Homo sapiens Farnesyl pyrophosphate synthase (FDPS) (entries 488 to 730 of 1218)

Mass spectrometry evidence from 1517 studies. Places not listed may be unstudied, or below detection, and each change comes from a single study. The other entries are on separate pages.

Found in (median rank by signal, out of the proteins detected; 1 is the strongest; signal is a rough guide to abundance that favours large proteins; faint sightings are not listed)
  foreskin fibroblasts  rank 860 of 3000 (3 studies, 380 to 3000)
  SNU-387 cells  rank 1200 of 6300 (2 studies, 990 to 1500)
  skin fibroblasts  rank 1000 of 4100 (9 studies, middle half 830 to 1200)
  CD8+ T cells  rank 760 of 2400 (4 studies, 490 to 1100)
  stem cell-derived cerebral organoids  rank 1200 of 5600 (1 study)
  HK-2 cells  rank 1100 of 4600 (2 studies, 890 to 1300)
  A549 cells (Homo sapiens with Simian adenovirus Y25 with Severe acute respiratory syndrome coronavirus 2)  rank 1300 of 6400 (1 study)
  thymus  rank 880 of 3100 (1 study)
  medulloblastoma tumor  rank 1500 of 8300 (1 study)
  AML blasts  rank 1200 of 5800 (2 studies, 830 to 1600)
  memory T cells  rank 1200 of 5500 (1 study)
  SCC61 cells  rank 920 of 3300 (1 study)
  A549-hACE2 cells  rank 1300 of 6700 (1 study)
  adipose tissue mast cells  rank 880 of 3000 (1 study)
  iPSC-derived retinal pigment epithelium  rank 1400 of 7600 (1 study)
  H441 cells  rank 1400 of 7700 (2 studies, 960 to 1900)
  follicular fluid  rank 500 of 980 (1 study)
  tonsil  rank 970 of 3600 (2 studies, 700 to 1200)
  WM-266-4 cells  rank 800 of 2500 (1 study)
  giant cell tumor of bone cells  rank 1400 of 7000 (1 study)
  peripheral blood AML blasts  rank 1200 of 5500 (1 study)
  Ewing sarcoma xenograft tumors (Homo sapiens with Mus musculus)  rank 1200 of 5600 (1 study)
  ovarian clear cell carcinoma cells  rank 1300 of 6100 (1 study)
  MD55A3 cells  rank 1400 of 7700 (1 study)
  Huh1 cells  rank 1300 of 5900 (2 studies, 660 to 1800)
  SNU-C5 cells  rank 1500 of 8000 (1 study)
  rectal cancer  rank 1000 of 4000 (1 study)
  pericytes (Homo sapiens with Severe acute respiratory syndrome coronavirus 2)  rank 1300 of 6500 (1 study)
  peripheral blood leukocytes  rank 1100 of 4100 (1 study)
  KBM-7 cells  rank 1400 of 7500 (1 study)
  AGS cells  rank 1200 of 5300 (3 studies, 870 to 1300)
  HFF-1 cells (Homo sapiens with Monkeypox virus)  rank 920 of 3000 (1 study)
  UPMD2 cells  rank 940 of 3200 (1 study)
  MAST109 cells  rank 1600 of 8700 (1 study)
  amygdala  rank 690 of 1700 (1 study)
  pancreatic neuroendocrine neoplasm  rank 1400 of 7000 (1 study)
  placenta  rank 760 of 2100 (2 studies, 580 to 940)
  mesenchymal stem cells  rank 1300 of 6300 (3 studies, 930 to 1400)
  pericytes (Homo sapiens with Human immunodeficiency virus 1 with Severe acute respiratory syndrome coronavirus 2)  rank 1400 of 6500 (1 study)
  retina  rank 1100 of 4100 (2 studies, 970 to 1200)
  gastric cancer cell lines  rank 1500 of 7500 (1 study)
  293T cells  rank 1200 of 5400 (2 studies, 790 to 1700)
  anus  rank 860 of 2600 (1 study)
  UM-UC-3 cells  rank 1100 of 4100 (2 studies, 960 to 1200)
  H460 cells  rank 1200 of 4800 (2 studies, 840 to 1500)
  JSQ-3 cells  rank 970 of 3300 (1 study)
  pelvis  rank 1300 of 5400 (1 study)
  skin  rank 1000 of 3400 (11 studies, middle half 670 to 1400)
  Huh7 cells (Homo sapiens with Severe acute respiratory syndrome coronavirus 2)  rank 1300 of 5900 (2 studies, 1200 to 1400)
  Caki-2 cells  rank 780 of 2100 (2 studies, 570 to 990)
  KGN cells  rank 1100 of 4100 (3 studies, 340 to 1300)
  RC-K8 cells  rank 1500 of 7800 (1 study)
  QBI-293 cells  rank 1400 of 7000 (1 study)
  ileum  rank 1000 of 3500 (1 study)
  lymphoblastoid cells  rank 1000 of 3600 (2 studies, 670 to 1400)
  pericytes  rank 1400 of 6500 (1 study)
  N/TERT-1 keratinocytes  rank 1400 of 6900 (1 study)
  skin mast cells  rank 940 of 2900 (1 study)
  PC-3 and PC-3M cells  rank 890 of 2600 (1 study)
  SEM cells  rank 1600 of 8100 (1 study)
  A549-hACE2 cells (Homo sapiens with Severe acute respiratory syndrome coronavirus 2)  rank 1400 of 6700 (1 study)
  colorectal adenoma  rank 1300 of 5200 (2 studies, 1000 to 1500)
  stem cell-derived islets  rank 1200 of 4700 (1 study)
  perirhinal cortex  rank 1200 of 4900 (1 study)
  naive B cells  rank 1000 of 3300 (2 studies, 770 to 1200)
  iPSC-derived cardioids  rank 1200 of 4600 (1 study)
  monocytes  rank 950 of 2900 (4 studies, 680 to 1100)
  dermal interstitial fluid  rank 630 of 1300 (1 study)
  iPSC-derived endothelial cells  rank 1400 of 6700 (1 study)
  HFFF2 cells  rank 1400 of 6700 (1 study)
  lung adenocarcinoma cells  rank 1500 of 7100 (2 studies, 1100 to 1900)
  ascending colon  rank 840 of 2300 (1 study)
  frontal cortex  rank 1100 of 3700 (5 studies, 780 to 1600)
  dermal fibroblasts  rank 1300 of 5300 (10 studies, middle half 820 to 1500)
  naive T cells  rank 1300 of 5400 (1 study)
  TEX cells  rank 1500 of 6800 (1 study)
  iPSC-derived neural cells  rank 1600 of 8300 (1 study)
  embryo  rank 620 of 1200 (1 study)
  RKO cells  rank 1300 of 5200 (9 studies, middle half 1100 to 1500)
  Kasumi-1 cells  rank 1200 of 4500 (3 studies, 830 to 1200)
  kidney tubular epithelial cells  rank 1700 of 9200 (1 study)
  glioblastoma stem cells  rank 980 of 2900 (2 studies, 540 to 1400)
  synovial fibroblasts  rank 1400 of 6000 (1 study)
  UMRC-2 cells  rank 890 of 2400 (1 study)
  MRC-5 cells  rank 1400 of 5900 (1 study)
  skull bone marrow  rank 1200 of 4300 (1 study)
  fibroblasts  rank 1500 of 6800 (5 studies, 810 to 3500)
  hippocampal graft (Homo sapiens with Mus musculus)  rank 1600 of 7600 (1 study)
  MO3.13 cells  rank 900 of 2400 (2 studies, 520 to 1300)
  epithelial cells  rank 980 of 2900 (1 study)
  SQ20B cells  rank 1000 of 3200 (1 study)
  meningioma  rank 740 of 1600 (2 studies, 400 to 1100)
  brain  rank 1300 of 4700 (5 studies, 750 to 2300)
  MDA-MB-231-LM2 cells  rank 1400 of 5600 (1 study)
  glioblastoma cells  rank 1300 of 5000 (6 studies, 470 to 1700)
  prostate  rank 1300 of 4700 (2 studies, 1000 to 1500)
  CaOV3 cells  rank 1300 of 5000 (1 study)
  cultured adipocytes  rank 1500 of 6000 (1 study)
  SF188 cells  rank 990 of 2800 (1 study)
  Huh7 cells (Homo sapiens with MERS coronavirus)  rank 1600 of 6900 (1 study)
  colorectal tumor  rank 1200 of 4000 (5 studies, 850 to 1300)
  SNU-423 cells  rank 1500 of 6600 (1 study)
  colon  rank 1200 of 4300 (9 studies, middle half 1000 to 1500)
  blood neutrophils  rank 1200 of 3800 (9 studies, middle half 680 to 1400)
  gingival crevicular fluid (Homo sapiens with microbial community)  rank 950 of 2500 (1 study)
  HCT-15 cells  rank 1500 of 5900 (2 studies, 340 to 2600)
  fibroblasts (Homo sapiens with Murine respirovirus)  rank 1600 of 7300 (1 study)
  tumor-associated macrophages  rank 1300 of 4700 (2 studies)
  Mast97 cells  rank 1800 of 8700 (1 study)
  iPS cells  rank 1200 of 3800 (4 studies, 140 to 1600)
  skeletal muscle myotubes  rank 1100 of 3600 (1 study)
  ChiPS4 cells  rank 1200 of 3900 (1 study)
  esophageal epithelium  rank 960 of 2500 (1 study)
  MRC-5 cells (Homo sapiens with Simian adenovirus Y25 with Severe acute respiratory syndrome coronavirus 2)  rank 1500 of 5900 (1 study)
  293T cells (Homo sapiens with Severe acute respiratory syndrome coronavirus 2)  rank 1700 of 7600 (1 study)
  pancreatic ductal adenocarcinoma xenograft (Homo sapiens with Mus musculus)  rank 1000 of 2800 (1 study)
  KURAMOCHI cells  rank 1400 of 5100 (1 study)
  diffuse intrinsic pontine glioma cells  rank 990 of 2600 (1 study)
  LNCaP-abl cells  rank 840 of 1900 (1 study)
  middle temporal gyrus  rank 1100 of 3200 (1 study)
  lung alveoli  rank 800 of 1700 (1 study)
  RT-112 cells  rank 1000 of 2600 (2 studies, 910 to 1100)
  monocytes (Homo sapiens with Zika virus)  rank 1000 of 2800 (1 study)
  fibroblasts (Homo sapiens with human cytomegalovirus)  rank 1600 of 6600 (1 study)
  hippocampus  rank 1300 of 4100 (4 studies, 560 to 1500)
  differentiated SH-SY5Y cells  rank 720 of 1300 (1 study)
  Hs68 cells  rank 670 of 1200 (1 study)
  iPSC-derived astrocytes  rank 1600 of 6800 (4 studies, 530 to 2500)
  HFF-1 cells (Homo sapiens with Human betaherpesvirus 5)  rank 1400 of 5100 (1 study)
  regulatory T cells  rank 1100 of 3100 (1 study)
  HK-2 cells (Homo sapiens with Severe acute respiratory syndrome coronavirus 2)  rank 1300 of 4300 (1 study)
  chronic lymphocytic leukemia cells  rank 1200 of 3600 (2 studies)
  bone marrow stromal cells  rank 1100 of 2800 (2 studies, 890 to 1200)
  HCCLM3 cells  rank 1500 of 5800 (1 study)
  SiHa cells (Homo sapiens with Human papillomavirus type 16)  rank 1200 of 3900 (1 study)
  soleus muscle  rank 1200 of 3600 (1 study)
  activated CD4+ T cells  rank 1200 of 3400 (1 study)
  subcutaneous adipose tissue  rank 1100 of 3100 (4 studies, 800 to 2000)
  nasal mucosa  rank 1300 of 4000 (1 study)
  lung tumor  rank 1400 of 4700 (5 studies, 480 to 1600)
  sensorimotor cortex  rank 1100 of 3200 (1 study)
  cancer cell lines  rank 1700 of 6900 (2 studies)
  A431/CCKBR cells  rank 1200 of 3500 (1 study)
  SGBS preadipocytes  rank 1000 of 2600 (1 study)
  breast tumor  rank 1200 of 3200 (7 studies, 680 to 1400)
  KYSE-270 cells  rank 1900 of 8300 (1 study)
  bone marrow stromal stem cells  rank 1200 of 3700 (1 study)
  breast  rank 1300 of 4200 (4 studies, 850 to 2100)
  JJN-3 cells  rank 1900 of 8400 (1 study)
  SW1990 cells  rank 1700 of 7000 (1 study)
  HFFF-TERT fibroblasts  rank 1700 of 6900 (2 studies, 1100 to 2400)
  HMC3 cells  rank 1900 of 8100 (2 studies, 1500 to 2200)
  ocular surface  rank 840 of 1600 (1 study)
  H1975 cells  rank 1200 of 3000 (1 study)
  pancreas  rank 1400 of 4500 (5 studies, 770 to 2400)
  left ventricle myocardium  rank 1100 of 2700 (2 studies, 860 to 1400)
  intermediate monocytes  rank 1400 of 4100 (1 study)
  glioblastoma tumor  rank 1200 of 3100 (1 study)
  vertebra  rank 1600 of 5700 (1 study)
  induced regulatory T cells  rank 1300 of 3500 (1 study)
  kidney  rank 1300 of 3800 (4 studies, 800 to 1800)
  SK-BR-3 cells  rank 1600 of 5600 (3 studies, 500 to 1700)
  sputum  rank 1000 of 2200 (2 studies, 720 to 1300)
  exocrine pancreas  rank 1600 of 5800 (2 studies, 1300 to 2000)
  intestine  rank 1100 of 2400 (2 studies, 940 to 1200)
  duodenum  rank 840 of 1500 (1 study)
  drain fluid  rank 840 of 1500 (1 study)
  oral squamous cell carcinoma  rank 1500 of 4600 (1 study)
  KM12 cells  rank 1600 of 5500 (2 studies, 740 to 2500)
  pancreatic islets  rank 1500 of 4700 (3 studies, 1000 to 1700)
  intervertebral disc  rank 820 of 1400 (1 study)
  macrophages  rank 1300 of 3600 (2 studies, 1100 to 1500)
  urinary bladder  rank 1500 of 4600 (1 study)
  high-grade glioma  rank 1500 of 4600 (1 study)
  C-28/I2 cells  rank 1400 of 3800 (1 study)
  thyroid gland  rank 1400 of 4100 (2 studies, 1400 to 1500)
  skeletal muscle fibers  rank 1100 of 2400 (4 studies, 1000 to 1900)
  1BR3-hTERT cells  rank 1900 of 7400 (1 study)
  HFFF-TERT fibroblasts (Homo sapiens with Vaccinia virus)  rank 1800 of 6900 (2 studies, 1200 to 2500)
  mammary xenograft tumor (Homo sapiens with Mus musculus)  rank 2000 of 8100 (1 study)
  hepatic stellate cells  rank 1800 of 6400 (1 study)
  CD8+ T cell clones  rank 1200 of 2800 (1 study)
  MDA-MB-436 cells  rank 900 of 1600 (1 study)
  colon mucosa  rank 1400 of 3700 (4 studies, 850 to 1600)
  K029A cells  rank 1800 of 6600 (1 study)
  CHLA-266 cells  rank 1200 of 2700 (1 study)
  CD4+CCR6+ T cells  rank 1600 of 5000 (1 study)
  fibroblastic foci  rank 1200 of 2700 (1 study)
  carotid atherosclerotic plaque  rank 1500 of 4400 (1 study)
  myotubes  rank 1100 of 2500 (3 studies, 870 to 1400)
  NCI-H292 cells  rank 1000 of 2000 (1 study)
  meibomian gland carcinoma cells  rank 1400 of 3800 (1 study)
  type 2 skeletal muscle fibers  rank 990 of 1900 (1 study)
  ventricular zone  rank 1200 of 2600 (1 study)
  amnion  rank 1000 of 2100 (1 study)
  intracellular in epithelial cells (Pseudomonas aeruginosa with Homo sapiens)  rank 1500 of 4200 (1 study)
  skull  rank 1500 of 4200 (2 studies, 1400 to 1600)
  NCI-H1650 cells  rank 1300 of 3300 (1 study)
  visceral adipose tissue  rank 1100 of 2300 (3 studies, 1100 to 1500)
  naive pluripotent stem cells  rank 1500 of 4300 (1 study)
  prefrontal cortex  rank 920 of 1600 (3 studies, 340 to 1400)
  urine  rank 1100 of 2300 (2 studies, 950 to 1200)
  Hs 578T cells  rank 1700 of 5600 (2 studies, 880 to 2600)
  SiHa cells  rank 870 of 1400 (1 study)
  pancreatic ductal adenocarcinoma cells  rank 870 of 1400 (1 study)
  metastatic pancreatic ductal adenocarcinoma tumor  rank 1900 of 7000 (1 study)
  Tig120 fibroblasts  rank 1400 of 3500 (1 study)
  differentiated neurons  rank 1300 of 3200 (1 study)
  interventricular septum  rank 1700 of 5400 (1 study)
  monocyte-derived dendritic cells  rank 1100 of 2100 (1 study)
  HLE-B3 cells  rank 1600 of 4600 (1 study)
  SK-N-SH cells (Homo sapiens with Japanese encephalitis virus)  rank 1300 of 3200 (1 study)
  BT-20 cells  rank 1800 of 6000 (2 studies, 840 to 2800)
  honeycomb cyst airway  rank 1400 of 3500 (1 study)
  ReN-derived astrocytes  rank 1100 of 2300 (1 study)
  WI-38 cells  rank 1200 of 2500 (1 study)
  bone marrow  rank 1500 of 3800 (2 studies, 1300 to 1600)
  cerebellum  rank 1400 of 3700 (5 studies, 760 to 2200)
  thrombus  rank 980 of 1800 (2 studies, 650 to 1300)
  A549 cells (Homo sapiens with Human adenovirus C serotype 5)  rank 1800 of 5600 (1 study)
  CD3+ T cells  rank 1300 of 3100 (1 study)
  CA1 region of hippocampus  rank 1700 of 5300 (1 study)
  valve interstitial cells  rank 2000 of 7600 (1 study)
  semen  rank 1000 of 1800 (1 study)
  conventional CD4+ T cells  rank 1300 of 3000 (1 study)
  SK-N-SH cells  rank 1400 of 3300 (1 study)
  temporal lobe  rank 1500 of 3800 (1 study)
  SW1710 cells  rank 1200 of 2500 (1 study)
  right ventricle myocardium  rank 1200 of 2600 (1 study)
  SK-N-SH cells (Homo sapiens with West Nile virus)  rank 1300 of 3200 (1 study)
  type 1 skeletal muscle fibers  rank 1000 of 1900 (1 study)
  HFFF-TERT fibroblasts (Homo sapiens with human cytomegalovirus)  rank 2000 of 7300 (1 study)
  ovarian carcinoma  rank 1600 of 4400 (1 study)
  skeletal muscle  rank 1300 of 2800 (10 studies, middle half 870 to 1400)
  femoral artery  rank 1400 of 3600 (1 study)
  bone marrow mesenchymal stromal cells  rank 1700 of 4800 (2 studies, 1300 to 2000)
  OV231 cells  rank 2000 of 7200 (1 study)
  small airway  rank 1200 of 2600 (1 study)
  myoblasts  rank 1200 of 2700 (2 studies, 940 to 1600)
  peripheral blood mononuclear cells  rank 1900 of 5900 (5 studies, 890 to 2600)
  hepatic progenitor cells  rank 1400 of 3400 (1 study)
  dental pulp stem cells  rank 1600 of 4400 (1 study)
  premotor cortex  rank 1500 of 3700 (1 study)